**PRKCI (Protein kinase C iota type), Homo sapiens [P41743] (entries 1 to 262 of 524)**

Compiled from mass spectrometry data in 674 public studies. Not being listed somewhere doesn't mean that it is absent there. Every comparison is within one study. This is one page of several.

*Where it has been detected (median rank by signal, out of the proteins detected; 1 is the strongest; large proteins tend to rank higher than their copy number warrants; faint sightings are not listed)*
  low-grade serous ovarian cancer cells	#540 of 3400 (1 study)
  OVCAR-3 cells	#880 of 7300 (3 studies, 820 to 1900)
  OE19 cells	#580 of 3200 (1 study)
  OVSAHO cells	#770 of 5000 (1 study)
  JHOC-5 cells	#1000 of 6900 (2 studies, 230 to 1800)
  NIH:OVCAR-3 cells	#970 of 4900 (1 study)
  LM3 cells	#1000 of 5300 (1 study)
  H226 cells	#790 of 3100 (1 study)
  SU-DIPGXIII cells	#820 of 2600 (1 study)
  Caki-2 cells	#740 of 2100 (2 studies, 410 to 1100)
  organotypic epidermis	#1400 of 6700 (1 study)
  OV81.2 cells	#1500 of 7200 (1 study)
  EBC-1 cells	#1500 of 7100 (1 study)
  glioma stem cells	#1500 of 7000 (3 studies, 1200 to 2400)
  QBI-293 cells	#1500 of 7000 (1 study)
  mammary epithelial and breast cancer cell lines	#1200 of 4300 (1 study)
  iPSC-derived midbrain progenitor cells	#1600 of 6700 (1 study)
  HMEC-1 cells	#1100 of 3300 (1 study)
  H9 embryonic stem cells	#1300 of 4600 (1 study)
  induced hepatocytes	#1500 of 5900 (1 study)
  induced pluripotent stem cells	#1700 of 7500 (16 studies, middle half 1600 to 1900)
  RCC4 cells	#1600 of 6300 (1 study)
  KURAMOCHI cells	#1500 of 5100 (1 study)
  BxPC-3 cells	#1200 of 3300 (3 studies, 1200 to 1500)
  CaOV3 cells	#1500 of 5000 (1 study)
  Ewing sarcoma cells	#1900 of 7300 (1 study)
  KM12L4a cells	#1600 of 5600 (1 study)
  NCI-H1975 cells	#2000 of 7900 (1 study)
  skin organoid epidermis	#1900 of 7100 (1 study)
  germinal vesicle oocytes	#1800 of 6000 (1 study)
  Calu-3 cells (Homo sapiens with Severe acute respiratory syndrome coronavirus 2)	#2000 of 7400 (4 studies, 1300 to 3200)
  GAMG cells	#1900 of 7000 (2 studies, 1400 to 2500)
  Caki-1 cells	#1300 of 3400 (1 study)
  SK-MEL-147 cells	#2100 of 8000 (1 study)
  intestinal epithelial cell monolayers	#1700 of 5500 (1 study)
  BLM cells	#2100 of 7700 (1 study)
  iPSC-derived neurons	#2000 of 6800 (6 studies, 1400 to 2900)
  IGROV1 cells	#1700 of 5200 (1 study)
  iPSC-derived cardiac cells	#2000 of 6800 (1 study)
  retinal pigment epithelium	#2000 of 7100 (1 study)
  ovarian tumor	#2100 of 7300 (3 studies, 1800 to 3900)
  nasal epithelium ALI culture (Homo sapiens with Severe acute respiratory syndrome coronavirus 2)	#1600 of 4300 (1 study)
  NT2-D1 cells	#1700 of 4800 (1 study)
  1321N1 cells	#2600 of 11000 (1 study)
  SW480 and SW620 cells	#1500 of 3700 (1 study)
  HUVEC-CS cells	#1900 of 5900 (1 study)
  SNU-C5 cells (Homo sapiens with Escherichia coli)	#2400 of 9100 (1 study)
  pancreatic stellate cells	#1600 of 4200 (1 study)
  A549-hACE2 cells (Homo sapiens with Severe acute respiratory syndrome coronavirus 2)	#2100 of 6700 (1 study)
  A431 cells	#2300 of 7900 (3 studies, 1100 to 3100)
  A549-ACE2 cells (Homo sapiens with Severe acute respiratory syndrome-related coronavirus)	#1900 of 5700 (1 study)
  OV231 cells	#2200 of 7200 (1 study)
  osteosarcoma cells	#2200 of 7100 (1 study)
  HPAF-II cells	#1600 of 3800 (2 studies, 1500 to 1700)
  iPS cells	#1600 of 3800 (4 studies, 1400 to 2800)
  PEO1 cells	#2000 of 6300 (1 study)
  A673 cells	#2000 of 5900 (2 studies, 1300 to 2700)
  HPDE cells	#1300 of 2500 (1 study)
  cholangiocytes	#2300 of 7500 (1 study)
  nasal epithelium ALI culture	#1700 of 4300 (1 study)
  COR-L24 cells	#2400 of 8500 (1 study)
  NLF cells	#1600 of 3600 (1 study)
  N/TERT keratinocytes	#1800 of 4700 (1 study)
  Ishikawa cells	#2000 of 5400 (2 studies, 1800 to 2100)
  bronchial epithelial cells (Homo sapiens with Severe acute respiratory syndrome-related coronavirus)	#2000 of 5400 (1 study)
  SK-MEL-28 cells	#2800 of 11000 (1 study)
  MCF-7 cells	#1900 of 5000 (27 studies, middle half 1300 to 2600)
  Calu-3 cells	#2300 of 7400 (2 studies, 1700 to 3000)
  cancer cell lines	#2200 of 6900 (2 studies, 2000 to 2500)
  A549-hACE2 cells	#2200 of 6700 (1 study)
  Patu-T cells	#1400 of 2800 (1 study)
  DU145 cells	#2100 of 6200 (2 studies, 1700 to 2600)
  cultured breast cell line	#2300 of 6900 (1 study)
  HAP1 cells	#2300 of 7100 (11 studies, middle half 2100 to 2600)
  low-grade serous ovarian carcinoma cell lines	#2000 of 5500 (1 study)
  SU.86.86 cells	#2400 of 7900 (1 study)
  HK-2 cells (Homo sapiens with Severe acute respiratory syndrome coronavirus 2)	#1800 of 4300 (1 study)
  SNU-C5 cells	#2400 of 8000 (1 study)
  HCCLM3 cells	#2100 of 5800 (1 study)
  embryonic stem cells	#2300 of 7200 (5 studies, 2000 to 3400)
  T47D cells	#2000 of 5200 (6 studies, 1300 to 3900)
  ovarian clear cell carcinoma cells	#2200 of 6100 (1 study)
  kidney tubular epithelial cells	#2700 of 9200 (1 study)
  HaCaT cells	#2400 of 7100 (4 studies, 2200 to 3300)
  OECM-1 cells	#2300 of 6700 (1 study)
  lentoid bodies	#2600 of 8700 (1 study)
  EGI-1 cells	#2200 of 5800 (1 study)
  bone marrow mesenchymal stem cells	#2100 of 5500 (2 studies, 1400 to 2800)
  MelJuSo cells	#2300 of 6700 (1 study)
  ACHN cells	#1700 of 3400 (1 study)
  H4 cells	#2000 of 5100 (1 study)
  Capan-2 cells	#1700 of 3700 (2 studies, 1500 to 2000)
  sperm	#2400 of 6800 (2 studies, 1300 to 3400)
  CFPAC-1 cells	#1400 of 2300 (1 study)
  LS1034 cells	#2600 of 7900 (1 study)
  NCI-H929 cells	#2700 of 8500 (1 study)
  A431/CCKBR cells	#1700 of 3500 (1 study)
  NCI-H660 cells	#2800 of 9500 (1 study)
  LS180 cells	#3000 of 11000 (1 study)
  SCaBER cells	#2100 of 5400 (1 study)
  Huh7 cells	#2500 of 7100 (10 studies, middle half 2000 to 3900)
  hTERT RPE-1 cells	#2500 of 7100 (3 studies, 2100 to 4100)
  bronchial epithelial cells (Homo sapiens with Severe acute respiratory syndrome coronavirus 2)	#2100 of 5400 (1 study)
  embryoid bodies	#2500 of 7200 (1 study)
  HaCaT cells (Homo sapiens with Human alphaherpesvirus 1)	#2200 of 5800 (1 study)
  keratinocytes	#1900 of 4200 (3 studies, 1700 to 2300)
  KYSE-270 cells	#2700 of 8300 (1 study)
  LUHMES cells	#2000 of 4700 (2 studies, 1900 to 2200)
  SW480 cells	#2600 of 7400 (6 studies, 2000 to 3000)
  prostate cancer cells	#2700 of 8400 (2 studies, 2700 to 2800)
  NT2 cells	#2300 of 6100 (2 studies, 1300 to 3400)
  VM-Cub-1 cells	#1500 of 2400 (1 study)
  SW1710 cells	#1500 of 2500 (1 study)
  intestinal organoid monolayers (Homo sapiens with microbial community)	#2400 of 6300 (1 study)
  SK-BR-3 cells	#2300 of 5600 (3 studies, 2200 to 3300)
  trophectoderm-like cells	#2800 of 8600 (1 study)
  IMR-90 cells	#2600 of 7500 (1 study)
  OE33 cells	#2100 of 4600 (2 studies, 1500 to 2600)
  LM2 cells	#2600 of 7400 (1 study)
  HEK293A cells	#2000 of 4400 (1 study)
  NCI-H2030 cells	#2300 of 5600 (2 studies, 1700 to 2900)
  NCI-H1650 cells	#1800 of 3300 (1 study)
  C-28/I2 cells	#1900 of 3800 (1 study)
  trophectoderm stem cells	#1700 of 3000 (1 study)
  midbrain organoids	#2400 of 6300 (1 study)
  pancreatic cancer cells	#2600 of 7000 (2 studies, 1900 to 3300)
  kidney organoids	#1900 of 3800 (2 studies, 1600 to 2200)
  hESC-derived organoids	#2600 of 7200 (1 study)
  gastric cancer cell lines	#2700 of 7500 (1 study)
  A2780 cells	#2700 of 7300 (3 studies, 2400 to 2900)
  HPAC cells	#2000 of 4300 (2 studies, 1500 to 2600)
  Flp-In 293 cells	#2700 of 7700 (1 study)
  giant cell tumor of bone cells	#2600 of 7000 (1 study)
  double-positive cells	#2400 of 5800 (1 study)
  H1299 cells	#2700 of 7300 (3 studies, 2500 to 3500)
  ChiPS4 cells	#2000 of 3900 (1 study)
  bronchial epithelial cells	#2300 of 5500 (1 study)
  RKO cells	#2600 of 6500 (6 studies, 700 to 4100)
  OVCAR-8 cells	#2500 of 6300 (2 studies, 2200 to 2800)
  U2OS cells	#2600 of 6600 (13 studies, middle half 1900 to 3700)
  MDA-MB-468 cells	#2400 of 5600 (5 studies, 1500 to 2800)
  bile duct	#2200 of 4600 (1 study)
  PL45 cells	#1600 of 2500 (1 study)
  AGS cells	#2300 of 5300 (3 studies, 1800 to 2800)
  pancreatic duct-like organoids	#2300 of 5200 (2 studies, 2200 to 2500)
  Caco-2 cells	#2300 of 4900 (6 studies, 1000 to 2500)
  PC-3 and PC-3M cells	#1700 of 2600 (1 study)
  iPSC-derived cardiomyocyte differentiation culture	#2100 of 4400 (1 study)
  A549 cells (Homo sapiens with Human adenovirus C serotype 5)	#2400 of 5600 (1 study)
  anterior lens capsule	#2400 of 5500 (1 study)
  BT-474 cells	#2500 of 5800 (4 studies, 2000 to 3100)
  neurons	#2500 of 5800 (1 study)
  MIA PaCa-2 cells	#2600 of 6100 (9 studies, middle half 1900 to 3100)
  RPTEC/TERT1 cells	#1700 of 2700 (1 study)
  T-REx-293 cells	#2800 of 7100 (2 studies, 2500 to 3000)
  LNCaP cells	#2600 of 6400 (4 studies, 1900 to 4300)
  A375R cells	#2500 of 5600 (1 study)
  liver	#2600 of 6300 (2 studies, 2200 to 3000)
  SW620 cells	#2700 of 6700 (4 studies, 2200 to 3400)
  iPSC-derived myoblasts	#2500 of 5700 (1 study)
  choroid plexus organoids	#2600 of 6300 (1 study)
  KM12C cells	#2700 of 6800 (1 study)
  K029A cells	#2700 of 6600 (1 study)
  2-cell embryo	#2600 of 6100 (1 study)
  A549 cells (Homo sapiens with Simian adenovirus Y25 with Severe acute respiratory syndrome coronavirus 2)	#2700 of 6400 (1 study)
  TIG-3 cells	#2700 of 6700 (1 study)
  SUIT-2 cells	#1700 of 2500 (1 study)
  tear fluid	#1900 of 3200 (2 studies, 1600 to 2200)
  enteroids	#2700 of 6300 (1 study)
  PSN1 cells	#3200 of 8900 (1 study)
  A549 cells (Homo sapiens with Influenza A virus)	#3100 of 8600 (3 studies, 2600 to 5200)
  HT-29 cells	#2900 of 7500 (5 studies, 2100 to 4000)
  HCC1937 cells	#2200 of 4100 (1 study)
  DLD-1 cells	#2300 of 4600 (7 studies, 1800 to 4000)
  K562 cells	#2800 of 6900 (17 studies, middle half 2500 to 3200)
  HCT-15 cells	#2500 of 5400 (1 study)
  osteoblasts	#2900 of 7100 (1 study)
  HMC3 cells	#3100 of 8100 (2 studies, 2300 to 3900)
  bladder cancer cell lines	#2400 of 4900 (1 study)
  NALM-6 cells	#3100 of 8100 (1 study)
  induced neurons	#2800 of 6700 (4 studies, 1800 to 3900)
  LS174T cells	#2400 of 4700 (2 studies, 2300 to 2400)
  HBEC3-KT cells	#2300 of 4600 (1 study)
  A1847 cells	#2300 of 4400 (1 study)
  LNCaP AI cells	#2800 of 6700 (1 study)
  MO3.13 cells	#1900 of 3200 (1 study)
  JJN-3 cells	#3200 of 8400 (1 study)
  ES-2 cells	#2400 of 4800 (1 study)
  SKOV3-IP1 cells	#2700 of 6300 (1 study)
  SW1463 cells	#3200 of 8600 (1 study)
  HK-2 cells	#2400 of 4600 (2 studies, 1800 to 2900)
  NCI-H1568 cells	#2900 of 7200 (1 study)
  cancer-associated fibroblasts	#2800 of 6700 (2 studies, 2100 to 3600)
  A549 cells	#3000 of 7200 (19 studies, middle half 2700 to 3500)
  stem cell-derived cerebral organoids	#2600 of 5600 (1 study)
  U-87 MG cells	#3100 of 7900 (2 studies, 2700 to 3500)
  HEK293 cells	#2900 of 6800 (37 studies, middle half 1900 to 3600)
  patient-derived tumoroids	#2800 of 6600 (1 study)
  MDA-MB-231 cells	#2500 of 5100 (27 studies, middle half 2100 to 3000)
  cultured cancer cells	#3200 of 8300 (1 study)
  foreskin fibroblasts	#3000 of 7200 (1 study)
  Panc-1 cells	#2800 of 6600 (5 studies, 2300 to 4700)
  H441 cells	#3100 of 7700 (2 studies, 2900 to 3300)
  Caco-2 cells (Homo sapiens with Severe acute respiratory syndrome coronavirus 2)	#2500 of 4900 (3 studies, 2300 to 3000)
  luminal progenitor cells	#2700 of 5800 (1 study)
  KM12SM cells	#2900 of 6700 (1 study)
  Merkel cell carcinoma xenograft tumor (Homo sapiens with Mus musculus)	#3700 of 11000 (1 study)
  HEK293T cells	#2800 of 6000 (32 studies, middle half 2500 to 3200)
  cardiac organoids	#2600 of 5200 (2 studies, 2400 to 2800)
  GSC456 glioblastoma stem cells	#3000 of 7000 (1 study)
  pancreas	#2800 of 6200 (1 study)
  N/TERT-1 keratinocytes	#3000 of 6900 (1 study)
  AC16 cells	#2900 of 6500 (2 studies, 2500 to 3200)
  ARPE-19 cells	#2900 of 6600 (2 studies, 2900 to 3000)
  Hs 578T cells	#2700 of 5600 (2 studies, 2200 to 3200)
  skin fibroblasts	#2700 of 5700 (3 studies, 1700 to 5100)
  AsPC-1 cells	#2700 of 5300 (2 studies, 2300 to 3100)
  A549-ACE2 cells	#2800 of 5700 (3 studies, 2200 to 3100)
  KM12 cells	#3000 of 6700 (1 study)
  BT-20 cells	#2800 of 6000 (2 studies, 2700 to 2900)
  brain organoids (Homo sapiens with Oropouche virus)	#2700 of 5200 (1 study)
  MCF10A cells	#2900 of 6300 (7 studies, 1000 to 4300)
  MD55A3 cells	#3200 of 7700 (1 study)
  A549-ACE2 cells (Homo sapiens with Severe acute respiratory syndrome coronavirus 2)	#2800 of 5700 (3 studies, 2000 to 3100)
  prostate cancer organoids	#3100 of 7100 (1 study)
  dental pulp stem cells	#2400 of 4400 (1 study)
  pluripotent stem cells	#2800 of 5600 (1 study)
  A-498 cells	#2700 of 5300 (2 studies, 2000 to 3400)
  SaOS-2 cells	#2700 of 5400 (2 studies, 2500 to 3000)
  MDA-MB-231-LM2 cells	#2800 of 5600 (1 study)
  fibroblasts (Homo sapiens with human cytomegalovirus)	#3100 of 6600 (1 study)
  SCC13 cells	#2500 of 4400 (1 study)
  RD cells	#3300 of 7700 (2 studies, 3000 to 3600)
  cervical squamous cell carcinoma cells	#3000 of 6300 (1 study)
  iPSC-derived endothelial cells	#3100 of 6700 (1 study)
  iPSC-derived cardiomyocytes	#3000 of 6400 (4 studies, 1400 to 4000)
  occipital cortex	#2300 of 3800 (1 study)
  NCI-H292 cells	#2900 of 6000 (1 study)
  iPSC-derived neural cells	#3400 of 8300 (1 study)
  WPMY-1 cells	#2100 of 3100 (1 study)
  HEK293 Flp-In cells	#3500 of 8400 (1 study)
  OCI-Ly1 cells	#3400 of 7900 (1 study)
  iPSC-derived cortical neurons	#2800 of 5500 (2 studies, 2200 to 3400)
  Panc 10.05 cells	#2800 of 5500 (1 study)
  SK-OV-3 cells	#2700 of 4800 (3 studies, 2300 to 3200)
  stem cell-derived cardiomyocyte aggregates	#2400 of 4000 (1 study)
  SK-N-SH cells (Homo sapiens with Japanese encephalitis virus)	#2200 of 3200 (1 study)
  coronary artery smooth muscle cells	#2400 of 4000 (1 study)
  MRC-5 cells	#3000 of 5900 (1 study)
  NBL-S cells	#2400 of 3900 (1 study)
  epidermis of skin equivalent	#2300 of 3700 (1 study)
  Ewing sarcoma xenograft tumors (Homo sapiens with Mus musculus)	#2900 of 5600 (1 study)
  MRC-5 cells (Homo sapiens with Simian adenovirus Y25 with Severe acute respiratory syndrome coronavirus 2)	#3000 of 5900 (1 study)
  proximal tubular epithelial cells	#3100 of 6400 (1 study)
  SW48 cells	#2300 of 3400 (1 study)
  SK-N-SH cells	#2300 of 3300 (1 study)
  BJ-5ta cells	#3200 of 6400 (1 study)
  UM-UC-3 cells	#2800 of 5200 (1 study)
  SNU-423 cells	#3200 of 6600 (1 study)
  iPSC-derived retinal pigment epithelium	#3400 of 7600 (1 study)
  SK-N-BE(2) cells (Homo sapiens with Human alphaherpesvirus 3)	#3000 of 5600 (1 study)
  neural progenitor cells	#3400 of 7300 (3 studies, 2900 to 3700)